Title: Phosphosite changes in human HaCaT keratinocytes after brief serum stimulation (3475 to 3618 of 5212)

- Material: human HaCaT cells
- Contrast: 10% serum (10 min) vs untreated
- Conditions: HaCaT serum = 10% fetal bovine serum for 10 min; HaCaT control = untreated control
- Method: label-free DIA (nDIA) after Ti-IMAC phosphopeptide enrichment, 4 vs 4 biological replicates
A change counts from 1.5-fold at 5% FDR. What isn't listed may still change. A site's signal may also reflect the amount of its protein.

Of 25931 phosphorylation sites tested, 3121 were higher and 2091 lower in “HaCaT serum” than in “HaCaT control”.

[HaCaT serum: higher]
{"Gene": "CDC42BPA", "Residue": "S1629", "Protein id": "Q5VT25", "Protein name": "Serine/threonine-protein kinase MRCK alpha", "Fold change": "3.7×", "Consistent replicates": "4/4", "q": 0.008}
{"Gene": "NMT1", "Residue": "S83", "Protein id": "P30419", "Protein name": "Glycylpeptide N-tetradecanoyltransferase 1", "Fold change": "3.7×", "Consistent replicates": "4/4", "q": 0.0003}
{"Gene": "NCOA6", "Residue": "S1481", "Protein id": "Q14686", "Protein name": "Nuclear receptor coactivator 6", "Fold change": "3.7×", "Consistent replicates": "4/4", "q": 0.0002}
{"Gene": "MTMR3", "Residue": "S903", "Protein id": "Q13615", "Protein name": "Phosphatidylinositol-3,5-bisphosphate 3-phosphatase MTMR3", "Fold change": "3.7×", "Consistent replicates": "4/4", "q": 0.0005}
{"Gene": "RBM26", "Residue": "S92", "Protein id": "Q5T8P6", "Protein name": "RNA-binding protein 26", "Fold change": "3.7×", "Consistent replicates": "4/4", "q": 0.009}
{"Gene": "THRAP3", "Residue": "S575", "Protein id": "Q9Y2W1", "Protein name": "Thyroid hormone receptor-associated protein 3", "Fold change": "3.7×", "Consistent replicates": "4/4", "q": 0.0002}
{"Gene": "SLC49A4", "Residue": "S26", "Protein id": "Q96SL1", "Protein name": "Solute carrier family 49 member 4", "Fold change": "3.7×", "Consistent replicates": "4/4", "q": 0.002}
{"Gene": "RFXAP", "Residue": "S202", "Protein id": "O00287", "Protein name": "Regulatory factor X-associated protein", "Fold change": "3.7×", "Consistent replicates": "4/4", "q": 0.04}
{"Gene": "SNX6", "Residue": "S194", "Protein id": "Q9UNH7", "Protein name": "Sorting nexin-6", "Fold change": "3.7×", "Consistent replicates": "4/4", "q": 0.004}
{"Gene": "ITSN1", "Residue": "S315", "Protein id": "Q15811", "Protein name": "Intersectin-1", "Fold change": "3.7×", "Consistent replicates": "4/4", "q": 0.0001}
{"Gene": "PDCD4", "Residue": "S313", "Protein id": "Q53EL6", "Protein name": "Programmed cell death protein 4", "Fold change": "3.7×", "Consistent replicates": "4/4", "q": 0.003}
{"Gene": "NEDD4", "Residue": "S670", "Protein id": "P46934", "Protein name": "E3 ubiquitin-protein ligase NEDD4", "Fold change": "3.7×", "Consistent replicates": "4/4", "q": 0.001}
{"Gene": "DDX10", "Residue": "S831", "Protein id": "Q13206", "Protein name": "Probable ATP-dependent RNA helicase DDX10", "Fold change": "3.7×", "Consistent replicates": "4/4", "q": 0.0002}
{"Gene": "ETS1", "Residue": "T232", "Protein id": "P14921", "Protein name": "Protein C-ets-1", "Fold change": "3.7×", "Consistent replicates": "4/4", "q": 0.02}
{"Gene": "EPRS1", "Residue": "S1000", "Protein id": "P07814", "Protein name": "Bifunctional glutamate/proline--tRNA ligase", "Fold change": "3.7×", "Consistent replicates": "4/4", "q": 0.0006}
{"Gene": "VGLL1", "Residue": "S124", "Protein id": "Q99990", "Protein name": "Transcription cofactor vestigial-like protein 1", "Fold change": "3.7×", "Consistent replicates": "4/4", "q": 0.02}
{"Gene": "PALM2AKAP2", "Residue": "S606", "Protein id": "Q9Y2D5", "Protein name": "PALM2-AKAP2 fusion protein", "Fold change": "3.7×", "Consistent replicates": "4/4", "q": 0.0002}
{"Gene": "RAPH1", "Residue": "S610", "Protein id": "Q70E73", "Protein name": "Ras-associated and pleckstrin homology domains-containing protein 1", "Fold change": "3.7×", "Consistent replicates": "4/4", "q": 0.001}
{"Gene": "MB21D2", "Residue": "S433", "Protein id": "Q8IYB1", "Protein name": "Nucleotidyltransferase MB21D2", "Fold change": "3.7×", "Consistent replicates": "4/4", "q": "1e-05"}
{"Gene": "MAPK7", "Residue": "Y221", "Protein id": "Q13164", "Protein name": "Mitogen-activated protein kinase 7", "Fold change": "3.7×", "Consistent replicates": "4/4", "q": 0.04}
{"Gene": "LARP4B", "Residue": "S498", "Protein id": "Q92615", "Protein name": "La-related protein 4B", "Fold change": "3.7×", "Consistent replicates": "4/4", "q": 0.003}
{"Gene": "MOV10", "Residue": "T160", "Protein id": "Q9HCE1", "Protein name": "Helicase MOV-10", "Fold change": "3.7×", "Consistent replicates": "4/4", "q": 0.03}
{"Gene": "ETV3", "Residue": "S245 and/or S250", "Protein id": "P41162", "Protein name": "ETS translocation variant 3", "Fold change": "3.7×", "Consistent replicates": "4/4", "q": 0.002}
{"Gene": "SAPCD2", "Residue": "S276", "Protein id": "Q86UD0", "Protein name": "Suppressor APC domain-containing protein 2", "Fold change": "3.7×", "Consistent replicates": "4/4", "q": 0.01}
{"Gene": "AHNAK", "Residue": "S1452", "Protein id": "Q09666", "Protein name": "Neuroblast differentiation-associated protein AHNAK", "Fold change": "3.6×", "Consistent replicates": "4/4", "q": 0.0002}
{"Gene": "VEZF1", "Residue": "S518", "Protein id": "Q14119", "Protein name": "Vascular endothelial zinc finger 1", "Fold change": "3.6×", "Consistent replicates": "4/4", "q": 0.0002}
{"Gene": "MYCBP2", "Residue": "S3505", "Protein id": "O75592", "Protein name": "E3 ubiquitin-protein ligase MYCBP2", "Fold change": "3.6×", "Consistent replicates": "4/4", "q": "7e-06"}
{"Gene": "TNIK", "Residue": "S1021", "Protein id": "Q9UKE5", "Protein name": "TRAF2 and NCK-interacting protein kinase", "Fold change": "3.6×", "Consistent replicates": "4/4", "q": 0.002}
{"Gene": "GPSM2", "Residue": "S483", "Protein id": "P81274", "Protein name": "G-protein-signaling modulator 2", "Fold change": "3.6×", "Consistent replicates": "4/4", "q": 0.0001}
{"Gene": "ANAPC1", "Residue": "S555", "Protein id": "Q9H1A4", "Protein name": "Anaphase-promoting complex subunit 1", "Fold change": "3.6×", "Consistent replicates": "4/4", "q": 0.04}
{"Gene": "DENND4C", "Residue": "S1337", "Protein id": "Q5VZ89", "Protein name": "DENN domain-containing protein 4C", "Fold change": "3.6×", "Consistent replicates": "4/4", "q": 0.0005}
{"Gene": "GTF3C1", "Residue": "S1865", "Protein id": "Q12789", "Protein name": "General transcription factor 3C polypeptide 1", "Fold change": "3.6×", "Consistent replicates": "4/4", "q": 0.02}
{"Gene": "TRAF7", "Residue": "S61", "Protein id": "Q6Q0C0", "Protein name": "E3 ubiquitin-protein ligase TRAF7", "Fold change": "3.6×", "Consistent replicates": "4/4", "q": 0.0004}
{"Gene": "NF1", "Residue": "S2523", "Protein id": "P21359", "Protein name": "Neurofibromin", "Fold change": "3.6×", "Consistent replicates": "4/4", "q": "3e-05"}
{"Gene": "TOM1L2", "Residue": "T177", "Protein id": "Q6ZVM7", "Protein name": "TOM1-like protein 2", "Fold change": "3.6×", "Consistent replicates": "4/4", "q": 0.007}
{"Gene": "GAB1", "Residue": "S683", "Protein id": "Q13480", "Protein name": "GRB2-associated-binding protein 1", "Fold change": "3.6×", "Consistent replicates": "4/4", "q": 0.03}
{"Gene": "PLRG1", "Residue": "S119", "Protein id": "O43660", "Protein name": "Pleiotropic regulator 1", "Fold change": "3.6×", "Consistent replicates": "4/4", "q": 0.002}
{"Gene": "PJA2", "Residue": "S253", "Protein id": "O43164", "Protein name": "E3 ubiquitin-protein ligase Praja-2", "Fold change": "3.6×", "Consistent replicates": "4/4", "q": 0.0005}
{"Gene": "BLTP1", "Residue": "S4369", "Protein id": "Q2LD37", "Protein name": "Bridge-like lipid transfer protein family member 1", "Fold change": "3.6×", "Consistent replicates": "4/4", "q": 0.007}
{"Gene": "PCNT", "Residue": "S44", "Protein id": "O95613", "Protein name": "Pericentrin", "Fold change": "3.6×", "Consistent replicates": "4/4", "q": 0.0007}
{"Gene": "TERF2IP", "Residue": "S43", "Protein id": "Q9NYB0", "Protein name": "Telomeric repeat-binding factor 2-interacting protein 1", "Fold change": "3.6×", "Consistent replicates": "4/4", "q": 0.004}
{"Gene": "ANP32A", "Residue": "S27", "Protein id": "P39687", "Protein name": "Acidic leucine-rich nuclear phosphoprotein 32 family member A", "Fold change": "3.6×", "Consistent replicates": "4/4", "q": 0.0001}
{"Gene": "MICAL3", "Residue": "T1574", "Protein id": "Q7RTP6", "Protein name": "[F-actin]-monooxygenase MICAL3", "Fold change": "3.6×", "Consistent replicates": "4/4", "q": 0.02}
{"Gene": "SIPA1L1", "Residue": "S1508", "Protein id": "O43166", "Protein name": "Signal-induced proliferation-associated 1-like protein 1", "Fold change": "3.6×", "Consistent replicates": "4/4", "q": 0.005}
{"Gene": "ZNF263", "Residue": "S331", "Protein id": "O14978", "Protein name": "Zinc finger protein 263", "Fold change": "3.6×", "Consistent replicates": "4/4", "q": 0.03}
{"Gene": "PLCG1", "Residue": "S1248", "Protein id": "P19174", "Protein name": "1-phosphatidylinositol 4,5-bisphosphate phosphodiesterase gamma-1", "Fold change": "3.6×", "Consistent replicates": "4/4", "q": 0.03}
{"Gene": "NCOR2", "Residue": "S2077", "Protein id": "Q9Y618", "Protein name": "Nuclear receptor corepressor 2", "Fold change": "3.6×", "Consistent replicates": "4/4", "q": 0.009}
{"Gene": "MKI67", "Residue": "T1203", "Protein id": "P46013", "Protein name": "Proliferation marker protein Ki-67", "Fold change": "3.6×", "Consistent replicates": "4/4", "q": 0.007}
{"Gene": "TOR1AIP1", "Residue": "T294", "Protein id": "Q5JTV8", "Protein name": "Torsin-1A-interacting protein 1", "Fold change": "3.6×", "Consistent replicates": "4/4", "q": 0.02}
{"Gene": "TAB2", "Residue": "Y497", "Protein id": "Q9NYJ8", "Protein name": "TGF-beta-activated kinase 1 and MAP3K7-binding protein 2", "Fold change": "3.6×", "Consistent replicates": "4/4", "q": 0.007}
{"Gene": "KMT2D", "Residue": "S1834", "Protein id": "O14686", "Protein name": "Histone-lysine N-methyltransferase 2D", "Fold change": "3.6×", "Consistent replicates": "4/4", "q": 0.05}
{"Gene": "ZCCHC10", "Residue": "S90", "Protein id": "Q8TBK6", "Protein name": "Zinc finger CCHC domain-containing protein 10", "Fold change": "3.6×", "Consistent replicates": "4/4", "q": 0.002}
{"Gene": "ZSWIM8", "Residue": "S48", "Protein id": "A7E2V4", "Protein name": "Zinc finger SWIM domain-containing protein 8", "Fold change": "3.6×", "Consistent replicates": "4/4", "q": 0.03}
{"Gene": "AMOTL1", "Residue": "S322", "Protein id": "Q8IY63", "Protein name": "Angiomotin-like protein 1", "Fold change": "3.6×", "Consistent replicates": "4/4", "q": 0.04}
{"Gene": "ZC3HC1", "Residue": "S407", "Protein id": "Q86WB0", "Protein name": "Zinc finger C3HC-type protein 1", "Fold change": "3.6×", "Consistent replicates": "4/4", "q": 0.003}
{"Gene": "PHLDB2", "Residue": "S242", "Protein id": "Q86SQ0", "Protein name": "Pleckstrin homology-like domain family B member 2", "Fold change": "3.6×", "Consistent replicates": "4/4", "q": 0.0008}
{"Gene": "ZBTB21", "Residue": "S225", "Protein id": "Q9ULJ3", "Protein name": "Zinc finger and BTB domain-containing protein 21", "Fold change": "3.5×", "Consistent replicates": "4/4", "q": 0.008}
{"Gene": "WWC1", "Residue": "T929", "Protein id": "Q8IX03", "Protein name": "Protein KIBRA", "Fold change": "3.5×", "Consistent replicates": "4/4", "q": 0.03}
{"Gene": "MARVELD2", "Residue": "S407", "Protein id": "Q8N4S9", "Protein name": "MARVEL domain-containing protein 2", "Fold change": "3.5×", "Consistent replicates": "4/4", "q": 0.02}
{"Gene": "PDZD2", "Residue": "S944", "Protein id": "O15018", "Protein name": "PDZ domain-containing protein 2", "Fold change": "3.5×", "Consistent replicates": "4/4", "q": 0.0002}
{"Gene": "PLEKHA1", "Residue": "S177", "Protein id": "Q9HB21", "Protein name": "Pleckstrin homology domain-containing family A member 1", "Fold change": "3.5×", "Consistent replicates": "4/4", "q": 0.0002}
{"Gene": "ARFIP1", "Residue": "S39", "Protein id": "P53367", "Protein name": "Arfaptin-1", "Fold change": "3.5×", "Consistent replicates": "4/4", "q": 0.0004}
{"Gene": "PDLIM4", "Residue": "S120", "Protein id": "P50479", "Protein name": "PDZ and LIM domain protein 4", "Fold change": "3.5×", "Consistent replicates": "4/4", "q": "1e-05"}
{"Gene": "FRMD6", "Residue": "S411", "Protein id": "Q96NE9", "Protein name": "FERM domain-containing protein 6", "Fold change": "3.5×", "Consistent replicates": "4/4", "q": 0.02}
{"Gene": "KNL1", "Residue": "S60", "Protein id": "Q8NG31", "Protein name": "Outer kinetochore KNL1 complex subunit KNL1", "Fold change": "3.5×", "Consistent replicates": "4/4", "q": 0.0007}
{"Gene": "MRTFA", "Residue": "S385", "Protein id": "Q969V6", "Protein name": "Myocardin-related transcription factor A", "Fold change": "3.5×", "Consistent replicates": "4/4", "q": 0.0004}
{"Gene": "CAST", "Residue": "S499", "Protein id": "P20810", "Protein name": "Calpastatin", "Fold change": "3.5×", "Consistent replicates": "4/4", "q": "6e-05"}
{"Gene": "MTUS1", "Residue": "S1268", "Protein id": "Q9ULD2", "Protein name": "Microtubule-associated tumor suppressor 1", "Fold change": "3.5×", "Consistent replicates": "4/4", "q": 0.002}
{"Gene": "TBC1D9B", "Residue": "S411", "Protein id": "Q66K14", "Protein name": "TBC1 domain family member 9B", "Fold change": "3.5×", "Consistent replicates": "4/4", "q": 0.0003}
{"Gene": "SPIRE1", "Residue": "S387", "Protein id": "Q08AE8", "Protein name": "Protein spire homolog 1", "Fold change": "3.5×", "Consistent replicates": "4/4", "q": 0.04}
{"Gene": "MYO9A", "Residue": "Y1804", "Protein id": "B2RTY4", "Protein name": "Unconventional myosin-IXa", "Fold change": "3.5×", "Consistent replicates": "4/4", "q": 0.001}
{"Gene": "ZFYVE16", "Residue": "S939", "Protein id": "Q7Z3T8", "Protein name": "Zinc finger FYVE domain-containing protein 16", "Fold change": "3.5×", "Consistent replicates": "4/4", "q": "2e-05"}

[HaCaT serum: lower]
{"Gene": "ANKS1A", "Residue": "S677", "Accession": "Q92625", "Description": "Ankyrin repeat and SAM domain-containing protein 1A", "Fold change": "1.9×", "Consistent replicates": "4/4", "q": 0.0004}
{"Gene": "HBS1L", "Residue": "T231", "Accession": "Q9Y450", "Description": "HBS1-like protein", "Fold change": "1.9×", "Consistent replicates": "4/4", "q": 0.02}
{"Gene": "AHNAK", "Residue": "S5293", "Accession": "Q09666", "Description": "Neuroblast differentiation-associated protein AHNAK", "Fold change": "1.9×", "Consistent replicates": "4/4", "q": 0.02}
{"Gene": "RGPD4", "Residue": "T1483", "Accession": "Q7Z3J3", "Description": "RanBP2-like and GRIP domain-containing protein 4", "Fold change": "1.9×", "Consistent replicates": "4/4", "q": 0.05}
{"Gene": "EEF2K", "Residue": "S470", "Accession": "O00418", "Description": "Eukaryotic elongation factor 2 kinase", "Fold change": "1.9×", "Consistent replicates": "4/4", "q": 0.02}
{"Gene": "BCAR3", "Residue": "S375", "Accession": "O75815", "Description": "Breast cancer anti-estrogen resistance protein 3", "Fold change": "1.9×", "Consistent replicates": "4/4", "q": 0.02}
{"Gene": "ARHGAP23", "Residue": "S423", "Accession": "Q9P227", "Description": "Rho GTPase-activating protein 23", "Fold change": "1.9×", "Consistent replicates": "4/4", "q": 0.0008}
{"Gene": "CCNK", "Residue": "S329", "Accession": "O75909", "Description": "Cyclin-K", "Fold change": "1.9×", "Consistent replicates": "4/4", "q": 0.04}
{"Gene": "CCSER1", "Residue": "S448", "Accession": "Q9C0I3", "Description": "Serine-rich coiled-coil domain-containing protein 1", "Fold change": "1.9×", "Consistent replicates": "4/4", "q": 0.05}
{"Gene": "YTHDF2", "Residue": "S2", "Accession": "Q9Y5A9", "Description": "YTH domain-containing family protein 2", "Fold change": "1.9×", "Consistent replicates": "4/4", "q": 0.004}
{"Gene": "HYCC2", "Residue": "T306", "Accession": "Q8IXS8", "Description": "Hyccin 2", "Fold change": "1.9×", "Consistent replicates": "4/4", "q": 0.02}
{"Gene": "MSL1", "Residue": "S126", "Accession": "Q68DK7", "Description": "Male-specific lethal 1 homolog", "Fold change": "1.9×", "Consistent replicates": "4/4", "q": 0.004}
{"Gene": "TOM1L1", "Residue": "S323", "Accession": "O75674", "Description": "TOM1-like protein 1", "Fold change": "1.9×", "Consistent replicates": "4/4", "q": 0.0001}
{"Gene": "PHLDB1", "Residue": "S461", "Accession": "Q86UU1", "Description": "Pleckstrin homology-like domain family B member 1", "Fold change": "1.9×", "Consistent replicates": "4/4", "q": 0.0008}
{"Gene": "MICALL1", "Residue": "S612", "Accession": "Q8N3F8", "Description": "MICAL-like protein 1", "Fold change": "1.9×", "Consistent replicates": "4/4", "q": 0.01}
{"Gene": "ALS2CL", "Residue": "S636", "Accession": "Q60I27", "Description": "ALS2 C-terminal-like protein", "Fold change": "1.9×", "Consistent replicates": "4/4", "q": 0.005}
{"Gene": "FAM83B", "Residue": "S845", "Accession": "Q5T0W9", "Description": "Protein FAM83B", "Fold change": "1.9×", "Consistent replicates": "4/4", "q": 0.002}
{"Gene": "C1orf198", "Residue": "S175", "Accession": "Q9H425", "Description": "Uncharacterized protein C1orf198", "Fold change": "1.9×", "Consistent replicates": "4/4", "q": 0.0002}
{"Gene": "MRTFA", "Residue": "T450", "Accession": "Q969V6", "Description": "Myocardin-related transcription factor A", "Fold change": "1.9×", "Consistent replicates": "4/4", "q": 0.008}
{"Gene": "ABI1", "Residue": "Y213", "Accession": "Q8IZP0", "Description": "Abl interactor 1", "Fold change": "1.9×", "Consistent replicates": "4/4", "q": 0.008}
{"Gene": "AFAP1", "Residue": "S711", "Accession": "Q8N556", "Description": "Actin filament-associated protein 1", "Fold change": "1.9×", "Consistent replicates": "4/4", "q": 0.03}
{"Gene": "FARP2", "Residue": "T22", "Accession": "O94887", "Description": "FERM, ARHGEF and pleckstrin domain-containing protein 2", "Fold change": "1.9×", "Consistent replicates": "4/4", "q": 0.009}
{"Gene": "SQSTM1", "Residue": "T269", "Accession": "Q13501", "Description": "Sequestosome-1", "Fold change": "1.9×", "Consistent replicates": "4/4", "q": 0.001}
{"Gene": "VPS50", "Residue": "S498", "Accession": "Q96JG6", "Description": "Syndetin", "Fold change": "1.8×", "Consistent replicates": "4/4", "q": 0.02}
{"Gene": "EIF4G2", "Residue": "S17", "Accession": "P78344", "Description": "Eukaryotic translation initiation factor 4 gamma 2", "Fold change": "1.8×", "Consistent replicates": "4/4", "q": 0.001}
{"Gene": "TNKS1BP1", "Residue": "S494", "Accession": "Q9C0C2", "Description": "182 kDa tankyrase-1-binding protein", "Fold change": "1.8×", "Consistent replicates": "4/4", "q": 0.0006}
{"Gene": "C2CD3", "Residue": "S2146", "Accession": "Q4AC94", "Description": "C2 domain-containing protein 3", "Fold change": "1.8×", "Consistent replicates": "4/4", "q": 0.02}
{"Gene": "RGPD4", "Residue": "S1305", "Accession": "Q7Z3J3", "Description": "RanBP2-like and GRIP domain-containing protein 4", "Fold change": "1.8×", "Consistent replicates": "4/4", "q": 0.04}
{"Gene": "SZT2", "Residue": "S1651", "Accession": "Q5T011", "Description": "KICSTOR complex protein SZT2", "Fold change": "1.8×", "Consistent replicates": "4/4", "q": 0.03}
{"Gene": "MAP4", "Residue": "S941", "Accession": "P27816", "Description": "Microtubule-associated protein 4", "Fold change": "1.8×", "Consistent replicates": "4/4", "q": 0.008}
{"Gene": "RNF123", "Residue": "S675", "Accession": "Q5XPI4", "Description": "E3 ubiquitin-protein ligase RNF123", "Fold change": "1.8×", "Consistent replicates": "4/4", "q": 0.0004}
{"Gene": "FAM83B", "Residue": "S739", "Accession": "Q5T0W9", "Description": "Protein FAM83B", "Fold change": "1.8×", "Consistent replicates": "4/4", "q": 0.002}
{"Gene": "DOP1B", "Residue": "S1169", "Accession": "Q9Y3R5", "Description": "Protein DOP1B", "Fold change": "1.8×", "Consistent replicates": "4/4", "q": 0.02}
{"Gene": "MACC1", "Residue": "S19", "Accession": "Q6ZN28", "Description": "Metastasis-associated in colon cancer protein 1", "Fold change": "1.8×", "Consistent replicates": "4/4", "q": 0.0009}
{"Gene": "KIF13B", "Residue": "S1391", "Accession": "Q9NQT8", "Description": "Kinesin-like protein KIF13B", "Fold change": "1.8×", "Consistent replicates": "4/4", "q": 0.0007}
{"Gene": "MAST4", "Residue": "S1419", "Accession": "O15021", "Description": "Microtubule-associated serine/threonine-protein kinase 4", "Fold change": "1.8×", "Consistent replicates": "4/4", "q": 0.007}
{"Gene": "TSC2", "Residue": "S1097", "Accession": "P49815", "Description": "Tuberin", "Fold change": "1.8×", "Consistent replicates": "4/4", "q": 0.0008}
{"Gene": "AHNAK", "Residue": "S3416", "Accession": "Q09666", "Description": "Neuroblast differentiation-associated protein AHNAK", "Fold change": "1.8×", "Consistent replicates": "4/4", "q": 0.03}
{"Gene": "TNKS1BP1", "Residue": "S1004", "Accession": "Q9C0C2", "Description": "182 kDa tankyrase-1-binding protein", "Fold change": "1.8×", "Consistent replicates": "4/4", "q": 0.01}
{"Gene": "PCDH7", "Residue": "S974", "Accession": "O60245", "Description": "Protocadherin-7", "Fold change": "1.8×", "Consistent replicates": "4/4", "q": 0.0006}
{"Gene": "MAP3K9", "Residue": "S533", "Accession": "P80192", "Description": "Mitogen-activated protein kinase kinase kinase 9", "Fold change": "1.8×", "Consistent replicates": "4/4", "q": 0.05}
{"Gene": "FAM83G", "Residue": "S760", "Accession": "A6ND36", "Description": "Protein FAM83G", "Fold change": "1.8×", "Consistent replicates": "4/4", "q": 0.0008}
{"Gene": "LMO7", "Residue": "S704", "Accession": "Q8WWI1", "Description": "LIM domain only protein 7", "Fold change": "1.8×", "Consistent replicates": "4/4", "q": 0.006}
{"Gene": "GPR39", "Residue": "S430", "Accession": "O43194", "Description": "G-protein coupled receptor 39", "Fold change": "1.8×", "Consistent replicates": "4/4", "q": 0.01}
{"Gene": "FCHO2", "Residue": "S387", "Accession": "Q0JRZ9", "Description": "F-BAR domain only protein 2", "Fold change": "1.8×", "Consistent replicates": "4/4", "q": 0.0009}
{"Gene": "ARHGAP23", "Residue": "S226", "Accession": "Q9P227", "Description": "Rho GTPase-activating protein 23", "Fold change": "1.8×", "Consistent replicates": "4/4", "q": 0.006}
{"Gene": "SMAD5", "Residue": "S465", "Accession": "Q99717", "Description": "Mothers against decapentaplegic homolog 5", "Fold change": "1.8×", "Consistent replicates": "4/4", "q": 0.01}
{"Gene": "AMOTL1", "Residue": "S828", "Accession": "Q8IY63", "Description": "Angiomotin-like protein 1", "Fold change": "1.8×", "Consistent replicates": "4/4", "q": 0.02}
{"Gene": "PRRC2A", "Residue": "S1147", "Accession": "P48634", "Description": "Protein PRRC2A", "Fold change": "1.8×", "Consistent replicates": "4/4", "q": 0.0003}
{"Gene": "GEMIN7", "Residue": "T3", "Accession": "Q9H840", "Description": "Gem-associated protein 7", "Fold change": "1.8×", "Consistent replicates": "4/4", "q": 0.002}
{"Gene": "SIPA1L1", "Residue": "S1433", "Accession": "O43166", "Description": "Signal-induced proliferation-associated 1-like protein 1", "Fold change": "1.8×", "Consistent replicates": "4/4", "q": 0.02}
{"Gene": "LIN54", "Residue": "T280", "Accession": "Q6MZP7", "Description": "Protein lin-54 homolog", "Fold change": "1.8×", "Consistent replicates": "4/4", "q": 0.05}
{"Gene": "RBBP8NL", "Residue": "S466", "Accession": "Q8NC74", "Description": "RBBP8 N-terminal-like protein", "Fold change": "1.8×", "Consistent replicates": "4/4", "q": 0.05}
{"Gene": "SVIL", "Residue": "S1422", "Accession": "O95425", "Description": "Supervillin", "Fold change": "1.8×", "Consistent replicates": "4/4", "q": 0.002}
{"Gene": "PLEKHM2", "Residue": "S441", "Accession": "Q8IWE5", "Description": "Pleckstrin homology domain-containing family M member 2", "Fold change": "1.8×", "Consistent replicates": "4/4", "q": 0.03}
{"Gene": "PARVA", "Residue": "S19", "Accession": "Q9NVD7", "Description": "Alpha-parvin", "Fold change": "1.8×", "Consistent replicates": "4/4", "q": 0.005}
{"Gene": "UBN2", "Residue": "S13", "Accession": "Q6ZU65", "Description": "Ubinuclein-2", "Fold change": "1.8×", "Consistent replicates": "4/4", "q": 0.0008}
{"Gene": "NUMA1", "Residue": "S1800", "Accession": "Q14980", "Description": "Nuclear mitotic apparatus protein 1", "Fold change": "1.8×", "Consistent replicates": "4/4", "q": 0.002}
{"Gene": "ARHGAP45", "Residue": "S23", "Accession": "Q92619", "Description": "Rho GTPase-activating protein 45", "Fold change": "1.8×", "Consistent replicates": "4/4", "q": 0.0008}
{"Gene": "TRIO", "Residue": "S2508", "Accession": "O75962", "Description": "Triple functional domain protein", "Fold change": "1.8×", "Consistent replicates": "4/4", "q": 0.005}
{"Gene": "SYNRG", "Residue": "S935", "Accession": "Q9UMZ2", "Description": "Synergin gamma", "Fold change": "1.8×", "Consistent replicates": "4/4", "q": 0.006}
{"Gene": "IQCJ-SCHIP1", "Residue": "S193", "Accession": "B3KU38", "Description": "IQCJ-SCHIP1 readthrough transcript protein", "Fold change": "1.8×", "Consistent replicates": "4/4", "q": 0.007}
{"Gene": "AHNAK2", "Residue": "S332", "Accession": "Q8IVF2", "Description": "Protein AHNAK2", "Fold change": "1.8×", "Consistent replicates": "4/4", "q": 0.03}
{"Gene": "KRT1", "Residue": "S609", "Accession": "P04264", "Description": "Keratin, type II cytoskeletal 1", "Fold change": "1.8×", "Consistent replicates": "4/4", "q": 0.02}
{"Gene": "INCENP", "Residue": "S275", "Accession": "Q9NQS7", "Description": "Inner centromere protein", "Fold change": "1.8×", "Consistent replicates": "4/4", "q": 0.003}
{"Gene": "BCL9L", "Residue": "S21", "Accession": "Q86UU0", "Description": "B-cell CLL/lymphoma 9-like protein", "Fold change": "1.8×", "Consistent replicates": "4/4", "q": 0.0001}
{"Gene": "CTTNBP2NL", "Residue": "S568", "Accession": "Q9P2B4", "Description": "CTTNBP2 N-terminal-like protein", "Fold change": "1.8×", "Consistent replicates": "4/4", "q": 0.0008}
{"Gene": "VAMP3", "Residue": "S11", "Accession": "Q15836", "Description": "Vesicle-associated membrane protein 3", "Fold change": "1.8×", "Consistent replicates": "4/4", "q": 0.04}
{"Gene": "MYO9B", "Residue": "S1267", "Accession": "Q13459", "Description": "Unconventional myosin-IXb", "Fold change": "1.8×", "Consistent replicates": "4/4", "q": 0.002}
{"Gene": "DNMBP", "Residue": "S1407", "Accession": "Q6XZF7", "Description": "Dynamin-binding protein", "Fold change": "1.8×", "Consistent replicates": "4/4", "q": 0.04}
{"Gene": "ARHGEF17", "Residue": "S507", "Accession": "Q96PE2", "Description": "Rho guanine nucleotide exchange factor 17", "Fold change": "1.8×", "Consistent replicates": "4/4", "q": 0.001}
{"Gene": "EFHD2", "Residue": "S74", "Accession": "Q96C19", "Description": "EF-hand domain-containing protein D2", "Fold change": "1.8×", "Consistent replicates": "4/4", "q": 0.0006}